**Macaca fascicularis Dihydroorotate dehydrogenase (quinone), mitochondrial (DHODH)**

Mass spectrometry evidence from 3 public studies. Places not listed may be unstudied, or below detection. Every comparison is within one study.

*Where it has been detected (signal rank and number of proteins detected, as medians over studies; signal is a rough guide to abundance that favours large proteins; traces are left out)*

  sperm — #920 of 1500 (1 study)
  liver — #2300 of 4300 (1 study)
  spinal cord — #3200 of 5200 (1 study)
  cerebral cortex — #3600 of 5300 (1 study)